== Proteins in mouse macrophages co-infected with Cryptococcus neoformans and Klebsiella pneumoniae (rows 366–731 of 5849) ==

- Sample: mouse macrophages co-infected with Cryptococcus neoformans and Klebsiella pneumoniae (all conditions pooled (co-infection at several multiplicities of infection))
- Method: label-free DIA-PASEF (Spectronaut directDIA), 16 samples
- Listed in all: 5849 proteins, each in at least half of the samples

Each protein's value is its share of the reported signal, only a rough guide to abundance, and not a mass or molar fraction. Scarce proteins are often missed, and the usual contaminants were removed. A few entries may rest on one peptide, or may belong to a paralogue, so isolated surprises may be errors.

Isocitrate dehydrogenase [NAD] subunit alpha, mitochondrial (Idh3a) [Q9D6R2]: 420 ppm; Large ribosomal subunit protein uL16 (Rpl10) [Q6ZWV3]: 420 ppm; Eukaryotic translation initiation factor 6 (Eif6) [O55135]: 420 ppm; Ribosomal L1 domain-containing protein 1 (Rsl1d1) [Q8BVY0]: 410 ppm; Transcription intermediary factor 1-beta (Trim28) [Q62318]: 410 ppm; Protein arginine N-methyltransferase 1 (Prmt1) [Q9JIF0]: 410 ppm; Caprin-1 (Caprin1) [Q60865]: 410 ppm; C-1-tetrahydrofolate synthase, cytoplasmic (Mthfd1) [Q922D8]: 410 ppm; Protein disulfide-isomerase A4 (Pdia4) [P08003]: 400 ppm; LIM and SH3 domain protein 1 (Lasp1) [Q61792]: 400 ppm.
Coronin-1C (Coro1c) [Q9WUM4]: 400 ppm; Exportin-2 (Cse1l) [Q9ERK4]: 400 ppm; Coatomer subunit alpha (Copa) [Q8CIE6]: 400 ppm; Dolichyl-diphosphooligosaccharide--protein glycosyltransferase subunit 1 (Rpn1) [Q91YQ5]: 400 ppm; ATP synthase peripheral stalk subunit d, mitochondrial (Atp5pd) [Q9DCX2]: 400 ppm; 26S proteasome non-ATPase regulatory subunit 11 (Psmd11) [Q8BG32]: 400 ppm; Annexin A3 (Anxa3) [O35639]: 400 ppm; Succinate dehydrogenase [ubiquinone] iron-sulfur subunit, mitochondrial (Sdhb) [Q9CQA3]: 390 ppm; Elongation factor 1-beta (Eef1b) [O70251]: 390 ppm; Fermitin family homolog 3 (Fermt3) [Q8K1B8]: 390 ppm.
ELAV-like protein 1 (Elavl1) [P70372]: 390 ppm; Phenylalanine--tRNA ligase beta subunit (Farsb) [Q9WUA2]: 390 ppm; Ubiquitin carboxyl-terminal hydrolase 14 (Usp14) [Q9JMA1]: 390 ppm; Glutaredoxin-3 (Glrx3) [Q9CQM9]: 390 ppm; 28S rRNA (cytosine-C(5))-methyltransferase (Nop2) [Q922K7]: 390 ppm; Bifunctional glutamate/proline--tRNA ligase (Eprs1) [Q8CGC7]: 380 ppm; ATP synthase F(0) complex subunit e, mitochondrial (Atp5me) [Q06185]: 380 ppm; Succinate dehydrogenase [ubiquinone] flavoprotein subunit, mitochondrial (Sdha) [Q8K2B3]: 380 ppm; S-methyl-5'-thioadenosine phosphorylase (Mtap) [Q9CQ65]: 380 ppm; Eukaryotic translation initiation factor 3 subunit F (Eif3f) [Q9DCH4]: 380 ppm.
Phosphoenolpyruvate carboxykinase [GTP], mitochondrial (Pck2) [Q8BH04]: 380 ppm; Adapter Sh3bgrl (Sh3bgrl) [Q9JJU8]: 380 ppm; 4-trimethylaminobutyraldehyde dehydrogenase (Aldh9a1) [Q9JLJ2]: 380 ppm; T-complex protein 1 subunit epsilon (Cct5) [P80316]: 380 ppm; Heterogeneous nuclear ribonucleoprotein A3 (Hnrnpa3) [Q8BG05]: 380 ppm; Trifunctional enzyme subunit beta, mitochondrial (Hadhb) [Q99JY0]: 370 ppm; Acetyl-CoA acetyltransferase, mitochondrial (Acat1) [Q8QZT1]: 370 ppm; Valine--tRNA ligase (Vars1) [Q9Z1Q9]: 370 ppm; Disabled homolog 2 (Dab2) [P98078]: 370 ppm; CD44 antigen (Cd44) [P15379]: 370 ppm.
Obg-like ATPase 1 (Ola1) [Q9CZ30]: 370 ppm; ATP-binding cassette sub-family E member 1 (Abce1) [P61222]: 370 ppm; High affinity immunoglobulin epsilon receptor subunit gamma (Fcer1g) [P20491]: 360 ppm; Peroxiredoxin-5, mitochondrial (Prdx5) [P99029]: 360 ppm; Filamin-C (Flnc) [Q8VHX6]: 360 ppm; Serine/threonine-protein phosphatase PP1-gamma catalytic subunit (Ppp1cc) [P63087]: 360 ppm; Elongation factor 1-alpha (TEF1) [P0CN30] from Cryptococcus neoformans: 360 ppm; ADP/ATP translocase 1 (Slc25a4) [P48962]: 360 ppm; 14-3-3 protein theta (Ywhaq) [P68254]: 360 ppm; V-type proton ATPase subunit B, brain isoform (Atp6v1b2) [P62814]: 360 ppm.
Succinate--CoA ligase [ADP/GDP-forming] subunit alpha, mitochondrial (Suclg1) [Q9WUM5]: 360 ppm; Superoxide dismutase [Cu-Zn] (Sod1) [P08228]: 360 ppm; Nascent polypeptide-associated complex subunit alpha, muscle-specific form (Naca) [P70670]: 360 ppm; Stromal cell-derived factor 2-like protein 1 (Sdf2l1) [Q9ESP1]: 360 ppm; Ras-related protein Rab-5A (Rab5a) [Q9CQD1]: 360 ppm; Multifunctional protein CAD (Cad) [B2RQC6]: 360 ppm; Bleomycin hydrolase (Blmh) [Q8R016]: 350 ppm; RNA cytidine acetyltransferase (Nat10) [Q8K224]: 350 ppm; NEDD8-conjugating enzyme Ubc12 (Ube2m) [P61082]: 350 ppm; Nucleolar protein 56 (Nop56) [Q9D6Z1]: 350 ppm.
Large ribosomal subunit protein eL21 (Rpl21) [O09167]: 350 ppm; Importin-5 (Ipo5) [Q8BKC5]: 350 ppm; Serpin B6 (Serpinb6) [Q60854]: 350 ppm; Glucosamine-6-phosphate deaminase 1 (Gnpda1) [O88958]: 350 ppm; Proteasome subunit alpha type-3 (Psma3) [O70435]: 350 ppm; Threonine--tRNA ligase 1, cytoplasmic (Tars1) [Q9D0R2]: 350 ppm; Hematopoietic lineage cell-specific protein (Hcls1) [P49710]: 350 ppm; Tubulin beta-6 chain (Tubb6) [Q922F4]: 340 ppm; Methionine--tRNA ligase, cytoplasmic (Mars1) [Q68FL6]: 340 ppm; Glutathione reductase, mitochondrial (Gsr) [P47791]: 340 ppm.
Serine protease 33 (Prss33) [Q80WM7]: 340 ppm; ATP synthase F(0) complex subunit 8 (Mtatp8) [P03930]: 340 ppm; Aldo-keto reductase family 1 member B1 (Akr1b1) [P45376]: 340 ppm; Cytochrome c oxidase subunit 6B1 (Cox6b1) [P56391]: 330 ppm; Splicing factor 3B subunit 3 (Sf3b3) [Q921M3]: 330 ppm; Cytochrome c oxidase subunit 4 isoform 1, mitochondrial (Cox4i1) [P19783]: 330 ppm; Peptidyl-prolyl cis-trans isomerase FKBP3 (Fkbp3) [Q62446]: 330 ppm; Peptidyl-prolyl cis-trans isomerase B (Ppib) [P24369]: 330 ppm; Serine/threonine-protein phosphatase PP1-alpha catalytic subunit (Ppp1ca) [P62137]: 330 ppm; Core histone macro-H2A.1 (Macroh2a1) [Q9QZQ8]: 330 ppm.
Cytochrome c oxidase subunit NDUFA4 (Ndufa4) [Q62425]: 330 ppm; Succinyl-CoA:3-ketoacid coenzyme A transferase 1, mitochondrial (Oxct1) [Q9D0K2]: 330 ppm; Importin-4 (Ipo4) [Q8VI75]: 330 ppm; Cytoplasmic dynein 1 heavy chain 1 (Dync1h1) [Q9JHU4]: 330 ppm; U1 small nuclear ribonucleoprotein 70 kDa (Snrnp70) [Q62376]: 330 ppm; Lysosome-associated membrane glycoprotein 1 (Lamp1) [P11438]: 330 ppm; Large ribosomal subunit protein bL12m (Mrpl12) [Q9DB15]: 330 ppm; Leucine--tRNA ligase, cytoplasmic (Lars1) [Q8BMJ2]: 320 ppm; S-adenosylmethionine synthase isoform type-2 (Mat2a) [Q3THS6]: 320 ppm; Glycine--tRNA ligase (Gars1) [Q9CZD3]: 320 ppm.
DNA replication licensing factor MCM3 (Mcm3) [P25206]: 320 ppm; Prohibitin (CNA00070) [Q5KQ94] from Cryptococcus neoformans: 320 ppm; Large ribosomal subunit protein uL2 (Rpl8) [P62918]: 320 ppm; SUMO-conjugating enzyme UBC9 (Ube2i) [P63280]: 320 ppm; Lysosome-associated membrane glycoprotein 2 (Lamp2) [P17047]: 320 ppm; 26S proteasome regulatory subunit 10B (Psmc6) [P62334]: 320 ppm; High mobility group protein B1 (Hmgb1) [P63158]: 320 ppm; Nucleolar protein 58 (Nop58) [Q6DFW4]: 310 ppm; Tripeptidyl-peptidase 2 (Tpp2) [Q64514]: 310 ppm; Aminoacylase-1 (Acy1) [Q99JW2]: 310 ppm.
Eukaryotic translation initiation factor 2 subunit 2 (Eif2s2) [Q99L45]: 310 ppm; Protein transport protein Sec24A (Sec24a) [Q3U2P1]: 310 ppm; Large ribosomal subunit protein eL32 (Rpl32) [P62911]: 310 ppm; Nicotinamide phosphoribosyltransferase (Nampt) [Q99KQ4]: 310 ppm; Proteasome subunit beta type-1 (Psmb1) [O09061]: 310 ppm; Heat shock protein 105 kDa (Hsph1) [Q61699]: 310 ppm; Costars family protein ABRACL (Abracl) [Q4KML4]: 310 ppm; Serine-threonine kinase receptor-associated protein (Strap) [Q9Z1Z2]: 310 ppm; RNA-binding protein 14 (Rbm14) [Q8C2Q3]: 310 ppm; Coatomer subunit delta (Arcn1) [Q5XJY5]: 310 ppm.
Coatomer subunit beta' (Copb2) [O55029]: 300 ppm; Replication protein A 70 kDa DNA-binding subunit (Rpa1) [Q8VEE4]: 300 ppm; Small nuclear ribonucleoprotein Sm D2 (Snrpd2) [P62317]: 300 ppm; NADH-ubiquinone oxidoreductase 75 kDa subunit, mitochondrial (Ndufs1) [Q91VD9]: 300 ppm; Actin-related protein 2/3 complex subunit 3 (Arpc3) [Q9JM76]: 300 ppm; RNA cytosine C(5)-methyltransferase NSUN2 (Nsun2) [Q1HFZ0]: 300 ppm; Prostaglandin E synthase 3 (Ptges3) [Q9R0Q7]: 300 ppm; Splicing factor 3B subunit 1 (Sf3b1) [Q99NB9]: 300 ppm; Hexokinase-2 (Hk2) [O08528]: 300 ppm; Ubiquitin-conjugating enzyme E2 variant 1 (Ube2v1) [Q9CZY3]: 300 ppm.
26S proteasome regulatory subunit 4 (Psmc1) [P62192]: 300 ppm; Non-selective voltage-gated ion channel VDAC3 (Vdac3) [Q60931]: 300 ppm; AP-2 complex subunit beta (Ap2b1) [Q9DBG3]: 300 ppm; T-complex protein 1 subunit delta (Cct4) [P80315]: 300 ppm; Proliferating cell nuclear antigen (Pcna) [P17918]: 290 ppm; MYG1 exonuclease (Myg1) [Q9JK81]: 290 ppm; Cullin-associated NEDD8-dissociated protein 1 (Cand1) [Q6ZQ38]: 290 ppm; Multifunctional methyltransferase subunit TRM112-like protein (Trmt112) [Q9DCG9]: 290 ppm; Medium-chain specific acyl-CoA dehydrogenase, mitochondrial (Acadm) [P45952]: 290 ppm; WAS/WASL-interacting protein family member 1 (Wipf1) [Q8K1I7]: 290 ppm.
CCHC-type zinc finger nucleic acid binding protein (Cnbp) [P53996]: 290 ppm; DNA replication licensing factor MCM2 (Mcm2) [P97310]: 290 ppm; Prolyl endopeptidase (Prep) [Q9QUR6]: 290 ppm; Dihydrofolate reductase (Dhfr) [P00375]: 290 ppm; Ubiquitin-like modifier-activating enzyme 1 (Uba1) [Q02053]: 290 ppm; Serine/threonine-protein phosphatase 2A activator (Ptpa) [P58389]: 290 ppm; Alanine--tRNA ligase, cytoplasmic (Aars1) [Q8BGQ7]: 290 ppm; Insulin-degrading enzyme (Ide) [Q9JHR7]: 290 ppm; Glutathione transferase, putative (CND01340) [Q5KIY1] from Cryptococcus neoformans: 290 ppm; Large ribosomal subunit protein eL34 (Rpl34) [Q9D1R9]: 290 ppm.
Platelet-activating factor acetylhydrolase IB subunit beta (Pafah1b1) [P63005]: 290 ppm; Eukaryotic translation initiation factor 3 subunit L (Eif3l) [Q8QZY1]: 290 ppm; Serine/threonine-protein phosphatase 2A 65 kDa regulatory subunit A alpha isoform (Ppp2r1a) [Q76MZ3]: 290 ppm; Farnesyl pyrophosphate synthase (Fdps) [Q920E5]: 290 ppm; Cell division control protein 42 homolog (Cdc42) [P60766]: 280 ppm; Matrin-3 (Matr3) [Q8K310]: 280 ppm; 116 kDa U5 small nuclear ribonucleoprotein component (Eftud2) [O08810]: 280 ppm; Proteasome subunit alpha type-4 (Psma4) [Q9R1P0]: 280 ppm; Progranulin (Grn) [P28798]: 280 ppm; Thioredoxin-dependent peroxide reductase, mitochondrial (Prdx3) [P20108]: 280 ppm.
Y-box-binding protein 1 (Ybx1) [P62960]: 280 ppm; Isocitrate dehydrogenase [NADP], mitochondrial (Idh2) [P54071]: 280 ppm; Prefoldin subunit 2 (Pfdn2) [O70591]: 270 ppm; Thioredoxin domain-containing protein 17 (Txndc17) [Q9CQM5]: 270 ppm; Ubiquitin-conjugating enzyme E2 N (Ube2n) [P61089]: 270 ppm; Tyrosine--tRNA ligase, cytoplasmic (Yars1) [Q91WQ3]: 270 ppm; Importin-7 (Ipo7) [Q9EPL8]: 270 ppm; Activator of 90 kDa heat shock protein ATPase homolog 1 (Ahsa1) [Q8BK64]: 270 ppm; Proteasome subunit alpha type-5 (Psma5) [Q9Z2U1]: 270 ppm; Poly(U)-binding-splicing factor PUF60 (Puf60) [Q3UEB3]: 270 ppm.
Vigilin (Hdlbp) [Q8VDJ3]: 270 ppm; Fumarate hydratase, mitochondrial (Fh) [P97807]: 270 ppm; Mitotic checkpoint protein BUB3 (Bub3) [Q9WVA3]: 270 ppm; ADP-ribosylation factor-like protein 8B (Arl8b) [Q9CQW2]: 270 ppm; Alpha-actinin-4 (Actn4) [P57780]: 270 ppm; Low affinity immunoglobulin gamma Fc region receptor III (Fcgr3) [P08508]: 270 ppm; FACT complex subunit SSRP1 (Ssrp1) [Q08943]: 260 ppm; Thimet oligopeptidase (Thop1) [Q8C1A5]: 260 ppm; Ran GTPase-activating protein 1 (Rangap1) [P46061]: 260 ppm; Eukaryotic translation initiation factor 3 subunit A (Eif3a) [P23116]: 260 ppm.
Adenylosuccinate lyase (Adsl) [P54822]: 260 ppm; Myosin regulatory light chain 12B (Myl12b) [Q3THE2]: 260 ppm; N-acetylneuraminate-9-phosphate synthase (Nans) [Q99J77]: 260 ppm; Peroxiredoxin-4 (Prdx4) [O08807]: 260 ppm; KH domain-containing, RNA-binding, signal transduction-associated protein 1 (Khdrbs1) [Q60749]: 260 ppm; Cold shock domain-containing protein E1 (Csde1) [Q91W50]: 260 ppm; Peroxisomal multifunctional enzyme type 2 (Hsd17b4) [P51660]: 260 ppm; La-related protein 1 (Larp1) [Q6ZQ58]: 260 ppm; Trifunctional enzyme subunit alpha, mitochondrial (Hadha) [Q8BMS1]: 250 ppm; Ubiquitin carboxyl-terminal hydrolase 5 (Usp5) [P56399]: 250 ppm.
Transaldolase (Taldo1) [Q93092]: 250 ppm; NADPH--cytochrome P450 reductase (Por) [P37040]: 250 ppm; Apoptosis inhibitor 5 (Api5) [O35841]: 250 ppm; Hsp90 co-chaperone Cdc37 (Cdc37) [Q61081]: 250 ppm; Zinc finger protein ZPR1 (Zpr1) [Q62384]: 250 ppm; Moesin (Msn) [P26041]: 250 ppm; U5 small nuclear ribonucleoprotein 200 kDa helicase (Snrnp200) [Q6P4T2]: 250 ppm; Leucine-rich PPR motif-containing protein, mitochondrial (Lrpprc) [Q6PB66]: 250 ppm; von Willebrand factor A domain-containing protein 5A (Vwa5a) [Q99KC8]: 250 ppm; DNA replication licensing factor MCM7 (Mcm7) [Q61881]: 250 ppm.
V-type proton ATPase catalytic subunit A (Atp6v1a) [P50516]: 250 ppm; Inositol monophosphatase 1 (Impa1) [O55023]: 250 ppm; U2 small nuclear ribonucleoprotein A' (Snrpa1) [P57784]: 250 ppm; Neutral alpha-glucosidase AB (Ganab) [Q8BHN3]: 250 ppm; Vesicle-fusing ATPase (Nsf) [P46460]: 250 ppm; DNA replication licensing factor MCM4 (Mcm4) [P49717]: 250 ppm; Large ribosomal subunit protein eL43 (Rpl37a) [P61514]: 250 ppm; Lysine--tRNA ligase (Kars1) [Q99MN1]: 250 ppm; Probable ATP-dependent RNA helicase DDX27 (Ddx27) [Q921N6]: 250 ppm; Lactoylglutathione lyase (Glo1) [Q9CPU0]: 240 ppm.
V-type proton ATPase subunit H (Atp6v1h) [Q8BVE3]: 240 ppm; Regulator of nonsense transcripts 1 (Upf1) [Q9EPU0]: 240 ppm; Peptidyl-prolyl cis-trans isomerase D (Ppid) [Q9CR16]: 240 ppm; FACT complex subunit SPT16 (Supt16h) [Q920B9]: 240 ppm; Dolichyl-diphosphooligosaccharide--protein glycosyltransferase subunit 2 (Rpn2) [Q9DBG6]: 240 ppm; Protein S100-A4 (S100a4) [P07091]: 240 ppm; Enhancer of rudimentary homolog (Erh) [P84089]: 240 ppm; Gelsolin (Gsn) [P13020]: 240 ppm; N-alpha-acetyltransferase 15, NatA auxiliary subunit (Naa15) [Q80UM3]: 240 ppm; Eukaryotic translation initiation factor 3 subunit G (Eif3g) [Q9Z1D1]: 240 ppm.
Vacuolar protein sorting-associated protein 26A (Vps26a) [P40336]: 240 ppm; Acyl-CoA-binding protein (Dbi) [P31786]: 240 ppm; Serine hydroxymethyltransferase, cytosolic (Shmt1) [P50431]: 240 ppm; Trifunctional purine biosynthetic protein adenosine-3 (Gart) [Q64737]: 240 ppm; Ras suppressor protein 1 (Rsu1) [Q01730]: 230 ppm; EF-hand domain-containing protein D2 (Efhd2) [Q9D8Y0]: 230 ppm; Adenosine kinase (Adk) [P55264]: 230 ppm; Cytochrome c oxidase subunit 5B, mitochondrial (Cox5b) [P19536]: 230 ppm; Annexin A1 (Anxa1) [P10107]: 230 ppm; Phosphoribosylformylglycinamidine synthase (Pfas) [Q5SUR0]: 230 ppm.
26S proteasome non-ATPase regulatory subunit 4 (Psmd4) [O35226]: 230 ppm; Purine nucleoside phosphorylase (Pnp) [P23492]: 230 ppm; 26S proteasome non-ATPase regulatory subunit 14 (Psmd14) [O35593]: 230 ppm; 26S proteasome regulatory subunit 6A (Psmc3) [O88685]: 230 ppm; RNA-binding protein FUS (Fus) [P56959]: 230 ppm; Thioredoxin domain-containing protein 5 (Txndc5) [Q91W90]: 230 ppm; UTP--glucose-1-phosphate uridylyltransferase (Ugp2) [Q91ZJ5]: 230 ppm; Ras-related C3 botulinum toxin substrate 2 (Rac2) [Q05144]: 230 ppm; 3-ketoacyl-CoA thiolase, mitochondrial (Acaa2) [Q8BWT1]: 230 ppm; Branched-chain-amino-acid aminotransferase, mitochondrial (Bcat2) [O35855]: 230 ppm.
Vacuolar protein sorting-associated protein 4B (Vps4b) [P46467]: 230 ppm; Plectin (Plec) [Q9QXS1]: 230 ppm; 26S proteasome non-ATPase regulatory subunit 2 (Psmd2) [Q8VDM4]: 230 ppm; Methionine aminopeptidase 2 (Metap2) [O08663]: 230 ppm; Isopentenyl-diphosphate Delta-isomerase 1 (Idi1) [P58044]: 230 ppm; Small ribosomal subunit protein eS24 (Rps24) [P62849]: 230 ppm; Monocyte differentiation antigen CD14 (Cd14) [P10810]: 230 ppm; 26S proteasome regulatory subunit 6B (Psmc4) [P54775]: 230 ppm; RNA-splicing ligase RtcB homolog (Rtcb) [Q99LF4]: 230 ppm; ATP synthase peripheral stalk subunit b, mitochondrial (Atp5pb) [Q9CQQ7]: 230 ppm.
3-ketoacyl-CoA thiolase A, peroxisomal (Acaa1a) [Q921H8]: 220 ppm; Annexin A7 (Anxa7) [Q07076]: 220 ppm; Aminopeptidase N (Anpep) [P97449]: 220 ppm; Septin-9 (Septin9) [Q80UG5]: 220 ppm; ATP-dependent 6-phosphofructokinase, platelet type (Pfkp) [Q9WUA3]: 220 ppm; Small ribosomal subunit protein eS27-like (Rps27l) [Q6ZWY3]: 220 ppm; Long-chain specific acyl-CoA dehydrogenase, mitochondrial (Acadl) [P51174]: 220 ppm; Mitochondrial import inner membrane translocase subunit TIM50 (Timm50) [Q9D880]: 220 ppm; Nuclear pore complex protein Nup214 (Nup214) [Q80U93]: 220 ppm; Cysteine--tRNA ligase, cytoplasmic (Cars1) [Q9ER72]: 220 ppm.
Sarcoplasmic/endoplasmic reticulum calcium ATPase 2 (Atp2a2) [O55143]: 220 ppm; ATPase GET3 (Get3) [O54984]: 220 ppm; Long-chain-fatty-acid--CoA ligase 4 (Acsl4) [Q9QUJ7]: 220 ppm; ATP-dependent RNA helicase DDX1 (Ddx1) [Q91VR5]: 220 ppm; Transcription elongation factor A protein 1 (Tcea1) [P10711]: 220 ppm; Programmed cell death 6-interacting protein (Pdcd6ip) [Q9WU78]: 220 ppm; Eukaryotic translation initiation factor 2 subunit 1 (Eif2s1) [Q6ZWX6]: 220 ppm; RAF proto-oncogene serine/threonine-protein kinase (Raf1) [Q99N57]: 220 ppm; Eukaryotic translation initiation factor 4 gamma 1 (Eif4g1) [Q6NZJ6]: 220 ppm; Coactosin-like protein (Cotl1) [Q9CQI6]: 220 ppm.
Xaa-Pro aminopeptidase 1 (Xpnpep1) [Q6P1B1]: 220 ppm; Microtubule-associated protein RP/EB family member 1 (Mapre1) [Q61166]: 220 ppm; Serine/arginine repetitive matrix protein 2 (Srrm2) [Q8BTI8]: 220 ppm; Protein LYRIC (Mtdh) [Q80WJ7]: 210 ppm; Bifunctional methylenetetrahydrofolate dehydrogenase/cyclohydrolase, mitochondrial (Mthfd2) [P18155]: 210 ppm; BolA-like protein 2 (Bola2) [Q8BGS2]: 210 ppm; ATP-dependent RNA helicase DDX39A (Ddx39a) [Q8VDW0]: 210 ppm; Eukaryotic translation initiation factor 3 subunit E (Eif3e) [P60229]: 210 ppm; Serine/threonine-protein phosphatase 2A catalytic subunit beta isoform (Ppp2cb) [P62715]: 210 ppm; Histone-binding protein RBBP7 (Rbbp7) [Q60973]: 210 ppm.
Probable ATP-dependent RNA helicase DDX6 (Ddx6) [P54823]: 210 ppm; GrpE protein homolog 1, mitochondrial (Grpel1) [Q99LP6]: 210 ppm; Nucleosome assembly protein 1-like 4 (Nap1l4) [Q78ZA7]: 210 ppm; Tryptophan--tRNA ligase, cytoplasmic (Wars1) [P32921]: 210 ppm; Acetoacetyl-CoA synthetase (Aacs) [Q9D2R0]: 210 ppm; Metastasis-associated protein MTA2 (Mta2) [Q9R190]: 210 ppm; Hepatoma-derived growth factor (Hdgf) [P51859]: 210 ppm; Rho GTPase-activating protein 1 (Arhgap1) [Q5FWK3]: 210 ppm; DAZ-associated protein 1 (Dazap1) [Q9JII5]: 210 ppm; Treacle protein (Tcof1) [O08784]: 210 ppm.
Eukaryotic translation initiation factor 3 subunit J-A (Eif3j1) [Q3UGC7]: 210 ppm; 26S proteasome non-ATPase regulatory subunit 7 (Psmd7) [P26516]: 210 ppm; AP-1 complex subunit beta-1 (Ap1b1) [O35643]: 210 ppm; SUMO-activating enzyme subunit 2 (Uba2) [Q9Z1F9]: 210 ppm; Glycylpeptide N-tetradecanoyltransferase 1 (Nmt1) [O70310]: 210 ppm; Septin-2 (Septin2) [P42208]: 210 ppm; Ras-related protein Rab-18 (Rab18) [P35293]: 210 ppm; Guanine nucleotide-binding protein G(I)/G(S)/G(T) subunit beta-1 (Gnb1) [P62874]: 210 ppm; Very-long-chain 3-oxoacyl-CoA reductase (Hsd17b12) [O70503]: 210 ppm; Adenylate kinase 2, mitochondrial (Ak2) [Q9WTP6]: 210 ppm.
Delta-1-pyrroline-5-carboxylate synthase (Aldh18a1) [Q9Z110]: 210 ppm; ATP synthase F(0) complex subunit f, mitochondrial (Atp5mf) [P56135]: 210 ppm; Small nuclear ribonucleoprotein F (Snrpf) [P62307]: 210 ppm; Ubiquitin carboxyl-terminal hydrolase isozyme L5 (Uchl5) [Q9WUP7]: 210 ppm; Heterogeneous nuclear ribonucleoprotein F (Hnrnpf) [Q9Z2X1]: 210 ppm; Far upstream element-binding protein 1 (Fubp1) [Q91WJ8]: 210 ppm; Protein DEK (Dek) [Q7TNV0]: 210 ppm; 26S proteasome non-ATPase regulatory subunit 6 (Psmd6) [Q99JI4]: 200 ppm; Alcohol dehydrogenase class-3 (Adh5) [P28474]: 200 ppm; Protein phosphatase 1 regulatory subunit 7 (Ppp1r7) [Q3UM45]: 200 ppm.
ATP synthase F(0) complex subunit g, mitochondrial (Atp5mg) [Q9CPQ8]: 200 ppm; Methylosome subunit pICln (Clns1a) [Q61189]: 200 ppm; Ribosome biogenesis protein WDR12 (Wdr12) [Q9JJA4]: 200 ppm; 26S proteasome non-ATPase regulatory subunit 1 (Psmd1) [Q3TXS7]: 200 ppm; Pre-mRNA-processing-splicing factor 8 (Prpf8) [Q99PV0]: 200 ppm; 26S proteasome non-ATPase regulatory subunit 3 (Psmd3) [P14685]: 200 ppm; Phosphoglucomutase-1 (Pgm1) [Q9D0F9]: 200 ppm; Perilipin-3 (Plin3) [Q9DBG5]: 200 ppm; 26S proteasome non-ATPase regulatory subunit 13 (Psmd13) [Q9WVJ2]: 200 ppm; Probable ATP-dependent RNA helicase DDX46 (Ddx46) [Q569Z5]: 200 ppm.
UDP-glucose:glycoprotein glucosyltransferase 1 (Uggt1) [Q6P5E4]: 200 ppm; Ribosome biogenesis protein BOP1 (Bop1) [P97452]: 200 ppm; ATP-binding cassette sub-family F member 2 (Abcf2) [Q99LE6]: 200 ppm; Embigin (Emb) [P21995]: 200 ppm; GMP synthase [glutamine-hydrolyzing] (Gmps) [Q3THK7]: 200 ppm; Receptor-type tyrosine-protein phosphatase C (Ptprc) [P06800]: 200 ppm; Ragulator complex protein LAMTOR4 (Lamtor4) [Q8CF66]: 200 ppm; Myeloid-derived growth factor (Mydgf) [Q9CPT4]: 190 ppm; Ubiquitin-fold modifier 1 (Ufm1) [P61961]: 190 ppm; Cytochrome b-c1 complex subunit 2, mitochondrial (Uqcrc2) [Q9DB77]: 190 ppm.
Focal adhesion kinase 1 (Ptk2) [P34152]: 190 ppm; Glycine cleavage system H protein, mitochondrial (Gcsh) [Q91WK5]: 190 ppm; 3-hydroxyacyl-CoA dehydrogenase type-2 (Hsd17b10) [O08756]: 190 ppm; N-alpha-acetyltransferase 50 (Naa50) [Q6PGB6]: 190 ppm; Vacuolar protein sorting-associated protein 16 homolog (Vps16) [Q920Q4]: 190 ppm; Glyoxalase domain-containing protein 4 (Glod4) [Q9CPV4]: 190 ppm; Vasodilator-stimulated phosphoprotein (Vasp) [P70460]: 190 ppm; Parkinson disease protein 7 homolog (Park7) [Q99LX0]: 190 ppm; Structural maintenance of chromosomes protein 2 (Smc2) [Q8CG48]: 190 ppm; NADH dehydrogenase [ubiquinone] flavoprotein 1, mitochondrial (Ndufv1) [Q91YT0]: 190 ppm.
Guanine nucleotide-binding protein G(q) subunit alpha (Gnaq) [P21279]: 190 ppm; Eukaryotic translation initiation factor 3 subunit I (Eif3i) [Q9QZD9]: 190 ppm; Ras2, putative (CNJ01920) [Q5KAF2] from Cryptococcus neoformans: 190 ppm; Histone deacetylase 2 (Hdac2) [P70288]: 190 ppm; DNA (cytosine-5)-methyltransferase 1 (Dnmt1) [P13864]: 190 ppm; Neutral cholesterol ester hydrolase 1 (Nceh1) [Q8BLF1]: 190 ppm; Tropomyosin alpha-4 chain (Tpm4) [Q6IRU2]: 190 ppm; Uridine 5'-monophosphate synthase (Umps) [P13439]: 190 ppm; 14-3-3 protein eta (Ywhah) [P68510]: 190 ppm; General transcription factor II-I (Gtf2i) [Q9ESZ8]: 190 ppm.
Nucleoprotein TPR (Tpr) [F6ZDS4]: 190 ppm; Very-long-chain enoyl-CoA reductase (Tecr) [Q9CY27]: 190 ppm; Annexin A6 (Anxa6) [P14824]: 190 ppm; ATP-binding cassette sub-family F member 1 (Abcf1) [Q6P542]: 190 ppm; DNA replication licensing factor MCM5 (Mcm5) [P49718]: 190 ppm; Glutaminase kidney isoform, mitochondrial (Gls) [D3Z7P3]: 190 ppm; Ubiquitin carboxyl-terminal hydrolase isozyme L3 (Uchl3) [Q9JKB1]: 190 ppm; 5'(3')-deoxyribonucleotidase, cytosolic type (Nt5c) [Q9JM14]: 190 ppm; Beta-glucuronidase (Gusb) [P12265]: 190 ppm; Ras-related protein Rab-2A (Rab2a) [P53994]: 190 ppm.
Peptidyl-prolyl cis-trans isomerase FKBP2 (Fkbp2) [P45878]: 190 ppm; Beta-arrestin-2 (Arrb2) [Q91YI4]: 190 ppm; Scaffold attachment factor B1 (Safb) [D3YXK2]: 190 ppm; DNA replication licensing factor MCM6 (Mcm6) [P97311]: 190 ppm; Chloride intracellular channel protein 4 (Clic4) [Q9QYB1]: 190 ppm; Splicing factor U2AF 35 kDa subunit (U2af1) [Q9D883]: 190 ppm; Flap endonuclease 1 (Fen1) [P39749]: 190 ppm; SUMO-activating enzyme subunit 1 (Sae1) [Q9R1T2]: 180 ppm; GTP-binding protein 4 (Gtpbp4) [Q99ME9]: 180 ppm; Glucosidase 2 subunit beta (Prkcsh) [O08795]: 180 ppm.
Zinc finger CCCH domain-containing protein 11A (Zc3h11a) [Q6NZF1]: 180 ppm; 26S proteasome non-ATPase regulatory subunit 5 (Psmd5) [Q8BJY1]: 180 ppm; Coatomer subunit gamma-1 (Copg1) [Q9QZE5]: 180 ppm; MICOS complex subunit Mic60 (Immt) [Q8CAQ8]: 180 ppm; Microtubule-associated protein 1S (Map1s) [Q8C052]: 180 ppm; Histone-binding protein RBBP4 (Rbbp4) [Q60972]: 180 ppm.